Interactors of Flag-tagged SUZ12 short isoform in mouse embryonic stem cells

SUZ12 is a core subunit of Polycomb repressive complex 2 (PRC2), the H3K27 methyltransferase that silences developmental genes. The short SUZ12 isoform arises from skipping exon 4, which removes 23 residues overlapping a WD-binding domain thought to help recruit accessory proteins. Suz12 knockout embryonic stem cells were rescued with triple Flag-tagged short isoform, and anti-Flag pull-downs from nuclear extracts were compared with those from knockout cells lacking any tagged protein.

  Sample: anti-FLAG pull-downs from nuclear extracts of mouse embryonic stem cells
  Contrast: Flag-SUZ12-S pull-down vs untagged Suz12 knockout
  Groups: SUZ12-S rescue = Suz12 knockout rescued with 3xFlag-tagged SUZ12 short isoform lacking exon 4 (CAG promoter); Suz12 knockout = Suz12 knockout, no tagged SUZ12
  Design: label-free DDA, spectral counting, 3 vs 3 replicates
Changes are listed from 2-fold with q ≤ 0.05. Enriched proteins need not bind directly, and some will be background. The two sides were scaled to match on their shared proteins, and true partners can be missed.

Of 1268 proteins tested, 31 were enriched.

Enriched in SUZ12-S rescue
Gene,Description,Factor,q
Suz12,Polycomb protein Suz12,82x,0.004
Jarid2,Protein Jumonji,45x,0.004
Znf518b,Zinc finger protein 518B,20x,0.004
Wiz,Widely-interspaced zinc finger motifs,19x,0.004
Ehmt1,Histone-lysine N-methyltransferase EHMT1,18x,0.01
Rbbp7,Histone-binding protein RBBP7,14x,0.009
Rbbp4,Histone-binding protein RBBP4,14x,0.008
Rnf2,E3 ubiquitin-protein ligase RING2,13x,0.04
Ehmt2,Histone-lysine N-methyltransferase EHMT2,13x,0.04
Nol9,Polynucleotide 5'-hydroxyl-kinase NOL9,9.4x,0.04

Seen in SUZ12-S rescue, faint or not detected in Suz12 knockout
Gene,Name,Replicates detected
Eed,Polycomb protein EED,3/3
Ezh2,Histone-lysine N-methyltransferase EZH2,3/3
Mtf2,Metal-response element-binding transcription factor 2,3/3
Phc1,Polyhomeotic-like protein 1,3/3
Znf518a,Zinc finger protein 518A,3/3
Lcor,Ligand dependent nuclear receptor corepressor,3/3
Epop,Elongin BC and Polycomb repressive complex 2-associated protein,3/3
Rex2,Reduced expression 2,3/3
Dnmt1,DNA (cytosine-5)-methyltransferase 1,3/3
Mga,MAX gene-associated protein,3/3
Phf19,PHD finger protein 19,3/3
Hcfc1,Host cell factor 1,3/3
Kdm2b,Lysine-specific demethylase 2B,3/3
Ezh1,Histone-lysine N-methyltransferase EZH1,3/3
Kdm5b,Lysine-specific demethylase 5B,3/3
Dppa4,Developmental pluripotency-associated protein 4,3/3
Pcgf2,Polycomb group RING finger protein 2,3/3
Elob,Elongin-B,3/3
Znf281,Zinc finger protein 281,3/3
Anxa6,Annexin A6,3/3
Trim24,Transcription intermediary factor 1-alpha,3/3

Core PRC2 subunits (EED, EZH2, RBBP4, RBBP7) and PRC2.1 accessories MTF2, EPOP and PHF19, along with Elongin B, are enriched with the short isoform. JARID2 is still recovered, while AEBP2 is not among the most enriched proteins. The control is a knockout in which PRC2 subunits are destabilised, so enrichment reflects both the tag and restored complex levels.